**Proteins of the membrane fraction of Dinoroseobacter shibae cells (1 to 127 of 2045)**

Dinoroseobacter shibae is a marine Roseobacter-group bacterium that lives with dinoflagellates and can harvest light with bacteriochlorophyll while growing on organic carbon. Cells were grown in the dark in defined seawater medium with succinate to late exponential phase. They were broken mechanically, and membranes were separated from soluble proteins by ultracentrifugation. This fraction contains both inner and outer membranes.

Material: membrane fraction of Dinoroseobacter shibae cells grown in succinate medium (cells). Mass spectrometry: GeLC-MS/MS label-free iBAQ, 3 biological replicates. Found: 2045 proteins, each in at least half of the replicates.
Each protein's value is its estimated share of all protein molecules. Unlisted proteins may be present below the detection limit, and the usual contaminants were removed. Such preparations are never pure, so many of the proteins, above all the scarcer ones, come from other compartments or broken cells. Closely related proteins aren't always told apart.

| rank | gene or accession | name | share (%) | found in |
| --- | --- | --- | --- | --- |
| 1 | Dshi_3540 | reaction center protein H chain[Dinoroseobacter shibae DFL-12 DSM 16493] | 2.6 | 3/3 |
| 2 | Dshi_2735 | protein hflC[Dinoroseobacter shibae DFL-12 DSM 16493] | 2.4 | 3/3 |
| 3 | Dshi_1233 | NAD(P) transhydrogenase, alpha subunit[Dinoroseobacter shibae DFL-12 DSM 16493] | 2.1 | 3/3 |
| 4 | Dshi_2021 | putative binding protein component of ABC iron[Dinoroseobacter shibae DFL-12 DSM 16493] | 1.8 | 3/3 |
| 5 | atpF3 | ATP synthase subunit b 3 | 1.8 | 3/3 |
| 6 | Dshi_0664 | cytochrome c oxidase[Dinoroseobacter shibae DFL-12 DSM 16493] | 1.6 | 3/3 |
| 7 | Dshi_3525 | photosynthetic reaction center cytochrome c[Dinoroseobacter shibae DFL-12 DSM 16493] | 1.5 | 3/3 |
| 8 | atpD2 | ATP synthase subunit beta 2 | 1.3 | 3/3 |
| 9 | Dshi_1860 | preprotein translocase subunit[Dinoroseobacter shibae DFL-12 DSM 16493] | 1.3 | 3/3 |
| 10 | atpG | ATP synthase gamma chain | 1.1 | 3/3 |
| 11 | Dshi_3522 | light-harvesting protein B-870 alpha chain[Dinoroseobacter shibae DFL-12 DSM 16493] | 1.1 | 2/3 |
| 12 | atpF2 | ATP synthase subunit b 2 | 1.1 | 3/3 |
| 13 | Dshi_3278 | ubiquinol-cytochrome c reductase[Dinoroseobacter shibae DFL-12 DSM 16493] | 1.1 | 3/3 |
| 14 | Dshi_3385 | tetratricopeptide[Dinoroseobacter shibae DFL-12 DSM 16493] | 0.98 | 3/3 |
| 15 | Dshi_3523 | reaction center protein L chain[Dinoroseobacter shibae DFL-12 DSM 16493] | 0.98 | 3/3 |
| 16 | Dshi_2736 | Protein HflK[Dinoroseobacter shibae DFL-12 DSM 16493] | 0.93 | 3/3 |
| 17 | yidC | Membrane protein insertase YidC | 0.92 | 3/3 |
| 18 | atpA2 | ATP synthase subunit alpha 2 | 0.86 | 3/3 |
| 19 | Dshi_2931 | ribose-phosphate pyrophosphokinase[Dinoroseobacter shibae DFL-12 DSM 16493] | 0.78 | 3/3 |
| 20 | rplN | Large ribosomal subunit protein uL14 | 0.75 | 3/3 |
| 21 | rplP | Large ribosomal subunit protein uL16 | 0.74 | 3/3 |
| 22 | Dshi_1314 | Uncharacterized protein | 0.69 | 3/3 |
| 23 | Dshi_3590 | ubiquinone dependent NADH dehydrogenase[Dinoroseobacter shibae DFL-12 DSM 16493] | 0.69 | 3/3 |
| 24 | Dshi_3556 | sodium/solute symporter family protein[Dinoroseobacter shibae DFL-12 DSM 16493] | 0.68 | 3/3 |
| 25 | Dshi_1564 | Ysc84 actin-binding domain-containing protein | 0.67 | 3/3 |
| 26 | groEL | Chaperonin GroEL | 0.67 | 3/3 |
| 27 | Dshi_1234 | NAD(P)(+) transhydrogenase[Dinoroseobacter shibae DFL-12 DSM 16493] | 0.6 | 3/3 |
| 28 | Dshi_2933 | ATP synhtase epsilon chain[Dinoroseobacter shibae DFL-12 DSM 16493] | 0.58 | 3/3 |
| 29 | Dshi_3417 | Mitochondrial inner membrane protein | 0.58 | 3/3 |
| 30 | Dshi_1643 | bacterial DNA recombination[Dinoroseobacter shibae DFL-12 DSM 16493] | 0.57 | 3/3 |
| 31 | Dshi_2832 | Leucine-binding protein domain-containing protein | 0.57 | 3/3 |
| 32 | secB | Protein-export protein SecB | 0.56 | 3/3 |
| 33 | Dshi_0662 | cytochrome c oxidase[Dinoroseobacter shibae DFL-12 DSM 16493] | 0.55 | 3/3 |
| 34 | Dshi_0613 | band 7 protein[Dinoroseobacter shibae DFL-12 DSM 16493] | 0.51 | 3/3 |
| 35 | Dshi_2792 | Toxic anion resistance protein | 0.5 | 3/3 |
| 36 | Dshi_1112 | peptidoglycan-associated lipoprotein[Dinoroseobacter shibae DFL-12 DSM 16493] | 0.5 | 3/3 |
| 37 | rplY | Large ribosomal subunit protein bL25 | 0.49 | 3/3 |
| 38 | Dshi_1084 | Transmembrane protein | 0.48 | 3/3 |
| 39 | Dshi_1795 | putative peptidyl-prolyl cis-trans isomerase[Dinoroseobacter shibae DFL-12 DSM 16493] | 0.43 | 3/3 |
| 40 | Dshi_1012 | methionine adenosyltransferase[Dinoroseobacter shibae DFL-12 DSM 16493] | 0.43 | 3/3 |
| 41 | Dshi_1195 | TRAP transporter solute receptor[Dinoroseobacter shibae DFL-12 DSM 16493] | 0.42 | 3/3 |
| 42 | Dshi_3276 | cytochrome c1[Dinoroseobacter shibae DFL-12 DSM 16493] | 0.41 | 3/3 |
| 43 | Dshi_1391 | mammalian cell entry related domain protein[Dinoroseobacter shibae DFL-12 DSM 16493] | 0.41 | 3/3 |
| 44 | Dshi_2098 | putative outer membrane protein tolC[Dinoroseobacter shibae DFL-12 DSM 16493] | 0.37 | 3/3 |
| 45 | tuf1 | Elongation factor Tu | 0.36 | 3/3 |
| 46 | Dshi_1299 | OmpW family protein[Dinoroseobacter shibae DFL-12 DSM 16493] | 0.35 | 3/3 |
| 47 | Dshi_0661 | cytochrome c oxidase[Dinoroseobacter shibae DFL-12 DSM 16493] | 0.34 | 3/3 |
| 48 | Dshi_1859 | protein-export membrane protein SecD[Dinoroseobacter shibae DFL-12 DSM 16493] | 0.34 | 3/3 |
| 49 | Dshi_1967 | dihydrolipoyllysine-residue acetyltransferase[Dinoroseobacter shibae DFL-12 DSM 16493] | 0.33 | 3/3 |
| 50 | Dshi_3361 | flagellin[Dinoroseobacter shibae DFL-12 DSM 16493] | 0.31 | 3/3 |
| 51 | Dshi_0654 | cytochrome c552[Dinoroseobacter shibae DFL-12 DSM 16493] | 0.31 | 3/3 |
| 52 | Dshi_2885 | Inner membrane protein | 0.31 | 3/3 |
| 53 | Dshi_2794 | Antifreeze protein | 0.31 | 3/3 |
| 54 | Dshi_3524 | reaction center protein M chain[Dinoroseobacter shibae DFL-12 DSM 16493] | 0.3 | 3/3 |
| 55 | Dshi_2941 | Biopolymer transporter ExbB | 0.3 | 3/3 |
| 56 | Dshi_0377 | Uncharacterized protein | 0.29 | 3/3 |
| 57 | Dshi_1164 | Ancillary SecYEG translocon subunit/Cell division coordinator CpoB TPR domain-containing protein | 0.29 | 3/3 |
| 58 | rpsB | Small ribosomal subunit protein uS2 | 0.29 | 3/3 |
| 59 | Dshi_1163 | efflux transporter[Dinoroseobacter shibae DFL-12 DSM 16493] | 0.29 | 3/3 |
| 60 | apt | Adenine phosphoribosyltransferase | 0.29 | 3/3 |
| 61 | clpX | ATP-dependent Clp protease ATP-binding subunit ClpX | 0.29 | 3/3 |
| 62 | Dshi_0895 | peptidase S1 and S6 chymotrypsin/Hap[Dinoroseobacter shibae DFL-12 DSM 16493] | 0.28 | 3/3 |
| 63 | Dshi_2897 | Uncharacterized protein | 0.28 | 3/3 |
| 64 | Dshi_3318 | D-3-phosphoglycerate dehydrogenase[Dinoroseobacter shibae DFL-12 DSM 16493] | 0.28 | 3/3 |
| 65 | Dshi_1806 | citrate synthase[Dinoroseobacter shibae DFL-12 DSM 16493] | 0.28 | 3/3 |
| 66 | Dshi_2733 | protease do precursor[Dinoroseobacter shibae DFL-12 DSM 16493] | 0.28 | 3/3 |
| 67 | Dshi_1499 | hypothetical protein[Dinoroseobacter shibae DFL-12 DSM 16493] | 0.28 | 3/3 |
| 68 | Dshi_3263 | flagellar basal body-associated protein FliL[Dinoroseobacter shibae DFL-12 DSM 16493] | 0.28 | 3/3 |
| 69 | rplE | Large ribosomal subunit protein uL5 | 0.28 | 3/3 |
| 70 | Dshi_1287 | protein of unknown function DUF395 YeeE/YedE[Dinoroseobacter shibae DFL-12 DSM 16493] | 0.28 | 3/3 |
| 71 | Dshi_1140 | cytochrome c oxidase subunit II[Dinoroseobacter shibae DFL-12 DSM 16493] | 0.28 | 3/3 |
| 72 | Dshi_1858 | protein-export membrane protein[Dinoroseobacter shibae DFL-12 DSM 16493] | 0.27 | 3/3 |
| 73 | Dshi_0821 | glycine hydroxymethyltransferase[Dinoroseobacter shibae DFL-12 DSM 16493] | 0.27 | 3/3 |
| 74 | Dshi_0793 | O-acetylhomoserine/O-acetylserine sulfhydrylase[Dinoroseobacter shibae DFL-12 DSM 16493] | 0.26 | 3/3 |
| 75 | Dshi_3542 | PuhC protein[Dinoroseobacter shibae DFL-12 DSM 16493] | 0.26 | 3/3 |
| 76 | Dshi_3571 | chaperone protein dnaK[Dinoroseobacter shibae DFL-12 DSM 16493] | 0.26 | 3/3 |
| 77 | Dshi_1128 | OmpA/MotB domain protein[Dinoroseobacter shibae DFL-12 DSM 16493] | 0.26 | 3/3 |
| 78 | Dshi_0044 | DUF3576 domain-containing protein | 0.26 | 3/3 |
| 79 | Dshi_2232 | Uncharacterized protein | 0.26 | 3/3 |
| 80 | Dshi_2138 | LysM domain-containing protein | 0.26 | 3/3 |
| 81 | ctaA | Heme A synthase | 0.25 | 3/3 |
| 82 | Dshi_3025 | OmpA/MotB domain protein[Dinoroseobacter shibae DFL-12 DSM 16493] | 0.24 | 3/3 |
| 83 | Dshi_2780 | Lipoprotein | 0.24 | 3/3 |
| 84 | Dshi_1508 | cell cycle transcriptional regulator ctrA[Dinoroseobacter shibae DFL-12 DSM 16493] | 0.24 | 3/3 |
| 85 | Dshi_1839 | glutamine synthetase[Dinoroseobacter shibae DFL-12 DSM 16493] | 0.23 | 3/3 |
| 86 | Dshi_2254 | putative polysaccharide export protein[Dinoroseobacter shibae DFL-12 DSM 16493] | 0.23 | 3/3 |
| 87 | Dshi_0258 | preprotein translocase, SecE subunit[Dinoroseobacter shibae DFL-12 DSM 16493] | 0.23 | 2/3 |
| 88 | Dshi_3807 | NADH dehydrogenase (quinone)[Dinoroseobacter shibae DFL-12 DSM 16493] | 0.23 | 3/3 |
| 89 | atpB | ATP synthase subunit a | 0.23 | 2/3 |
| 90 | Dshi_1646 | inosine-5-monophosphate dehydrogenase[Dinoroseobacter shibae DFL-12 DSM 16493] | 0.23 | 3/3 |
| 91 | Dshi_3408 | cytochrome c-type biogenesis protein CycH[Dinoroseobacter shibae DFL-12 DSM 16493] | 0.23 | 3/3 |
| 92 | Dshi_3055 | protein of unknown function DUF214[Dinoroseobacter shibae DFL-12 DSM 16493] | 0.23 | 3/3 |
| 93 | ccmE | Cytochrome c-type biogenesis protein CcmE | 0.22 | 3/3 |
| 94 | Dshi_0091 | carboxyl-terminal protease[Dinoroseobacter shibae DFL-12 DSM 16493] | 0.22 | 3/3 |
| 95 | Dshi_2925 | putative Haloacid dehalogenase-like hydrolase[Dinoroseobacter shibae DFL-12 DSM 16493] | 0.22 | 3/3 |
| 96 | Dshi_1326 | NADH-ubiquinone oxidoreductase chain 4L[Dinoroseobacter shibae DFL-12 DSM 16493] | 0.22 | 3/3 |
| 97 | Dshi_3445 | import inner membrane translocase[Dinoroseobacter shibae DFL-12 DSM 16493] | 0.21 | 3/3 |
| 98 | Dshi_3367 | 2-polyprenylphenol 6-hydroxylase[Dinoroseobacter shibae DFL-12 DSM 16493] | 0.21 | 3/3 |
| 99 | dnaJ | Chaperone protein DnaJ | 0.21 | 3/3 |
| 100 | Dshi_3379 | flagellar hook protein FlgE[Dinoroseobacter shibae DFL-12 DSM 16493] | 0.21 | 3/3 |
| 101 | Dshi_1989 | Uncharacterized protein | 0.21 | 3/3 |
| 102 | Dshi_2067 | sulfate transporter[Dinoroseobacter shibae DFL-12 DSM 16493] | 0.21 | 3/3 |
| 103 | Dshi_1470 | Histidine phosphotransferase ChpT C-terminal domain-containing protein | 0.21 | 3/3 |
| 104 | Dshi_0199 | signal peptidase I[Dinoroseobacter shibae DFL-12 DSM 16493] | 0.2 | 3/3 |
| 105 | Dshi_0299 | 30S ribosomal protein S8[Dinoroseobacter shibae DFL-12 DSM 16493] | 0.2 | 3/3 |
| 106 | Dshi_0896 | Uncharacterized protein | 0.2 | 3/3 |
| 107 | Dshi_3335 | protein of unknown function YGGT[Dinoroseobacter shibae DFL-12 DSM 16493] | 0.2 | 3/3 |
| 108 | Dshi_1697 | DUF6680 domain-containing protein | 0.2 | 3/3 |
| 109 | tolB | Tol-Pal system protein TolB | 0.19 | 3/3 |
| 110 | Dshi_3806 | NADH-ubiquinone oxidoreductase chain 4L[Dinoroseobacter shibae DFL-12 DSM 16493] | 0.19 | 3/3 |
| 111 | Dshi_3577 | UTP-glucose-1-phosphate uridylyltransferase[Dinoroseobacter shibae DFL-12 DSM 16493] | 0.19 | 3/3 |
| 112 | Dshi_2159 | pyruvate dehydrogenase E1 component subunit[Dinoroseobacter shibae DFL-12 DSM 16493] | 0.19 | 3/3 |
| 113 | Dshi_0825 | AMP-dependent synthetase and ligase[Dinoroseobacter shibae DFL-12 DSM 16493] | 0.19 | 3/3 |
| 114 | Dshi_3418 | HemY N-terminal domain-containing protein | 0.18 | 3/3 |
| 115 | Dshi_1109 | biopolymer transport TolR[Dinoroseobacter shibae DFL-12 DSM 16493] | 0.18 | 3/3 |
| 116 | Dshi_1153 | nitrite/sulfite reductase hemoprotein[Dinoroseobacter shibae DFL-12 DSM 16493] | 0.18 | 3/3 |
| 117 | Dshi_1328 | proton-translocating NADH-quinone[Dinoroseobacter shibae DFL-12 DSM 16493] | 0.18 | 3/3 |
| 118 | Dshi_0318 | glutamate/glutamine/aspartate/asparagine ABC[Dinoroseobacter shibae DFL-12 DSM 16493] | 0.18 | 3/3 |
| 119 | Dshi_2943 | DUF2125 domain-containing protein | 0.17 | 3/3 |
| 120 | Dshi_0584 | capsule polysaccharide export[Dinoroseobacter shibae DFL-12 DSM 16493] | 0.17 | 3/3 |
| 121 | rpoB | DNA-directed RNA polymerase subunit beta | 0.17 | 3/3 |
| 122 | Dshi_1095 | aldehyde dehydrogenase[Dinoroseobacter shibae DFL-12 DSM 16493] | 0.17 | 3/3 |
| 123 | Dshi_3453 | transcription termination factor Rho[Dinoroseobacter shibae DFL-12 DSM 16493] | 0.16 | 3/3 |
| 124 | Dshi_3388 | polysaccharide chain length determinant protein[Dinoroseobacter shibae DFL-12 DSM 16493] | 0.16 | 3/3 |
| 125 | Dshi_1165 | pyrrolo-quinoline quinone[Dinoroseobacter shibae DFL-12 DSM 16493] | 0.16 | 3/3 |
| 126 | Dshi_0279 | Lipoprotein | 0.16 | 3/3 |
| 127 | Dshi_4144 | transferase hexapeptide repeat containing[Dinoroseobacter shibae DFL-12 DSM 16493] | 0.16 | 3/3 |

The most abundant proteins belong to the photosynthetic reaction centre and light-harvesting complex, the respiratory chain (cytochrome c oxidase, bc1 complex, NADH dehydrogenase) and ATP synthase, alongside the membrane protease modulators HflK and HflC. GroEL, elongation factor Tu and several ribosomal proteins also rank high, so the fraction carries some cytoplasmic material.